Saccharomyces cerevisiae PIF1, ATP-dependent DNA helicase PIF1

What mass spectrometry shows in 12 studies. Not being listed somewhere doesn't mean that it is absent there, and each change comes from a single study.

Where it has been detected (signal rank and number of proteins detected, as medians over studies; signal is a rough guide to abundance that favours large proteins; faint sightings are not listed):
cultured cells; rank 2400 of 3600 (5 studies, 95 to 2500)

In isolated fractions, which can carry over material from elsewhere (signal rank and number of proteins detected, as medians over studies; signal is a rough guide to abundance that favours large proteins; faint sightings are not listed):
cultured cells, chromatin; rank 500 of 4600 (1 study)

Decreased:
2 h glycerol at 37°C vs glucose, wild type, in Saccharomyces cerevisiae BY4741 cells: 1.9-fold (n=4)
desiccated and rehydrated soluble fraction vs total lysate, in clarified lysate of Saccharomyces cerevisiae BY4742 cells from log-phase culture: 1.6-fold (n=3)

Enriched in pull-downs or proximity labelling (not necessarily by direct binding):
Phb2-FLAG pull-down vs untagged wild-type control, LDS elution, in anti-FLAG pull-downs from lysed mitochondria of Saccharomyces cerevisiae: quantified only in Phb2-FLAG (n=3)

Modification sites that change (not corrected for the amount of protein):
S170 phosphorylation (P07271): 8 days of starvation vs exponential growth, both untreated, in Saccharomyces cerevisiae cells grown in SD medium: quantified only in exponential untreated (n=3)
S170 phosphorylation (P07271): nitrogen starvation vs exponential growth, wild type, in Saccharomyces cerevisiae wild-type cells grown in synthetic dextrose complete medium: 1.6-fold lower (n=6)
S170 phosphorylation (P07271): starvation vs exponential growth, in Saccharomyces cerevisiae BY4741 cells: quantified only in Exponential (n=2)
S184 phosphorylation (P07271): nitrogen starvation vs exponential growth, wild type, in Saccharomyces cerevisiae wild-type cells grown in synthetic dextrose complete medium: 1.5-fold lower (n=6)
S210 phosphorylation (P07271): nitrogen starvation vs exponential growth, wild type, in Saccharomyces cerevisiae wild-type cells grown in synthetic dextrose complete medium: 1.7-fold lower (n=6)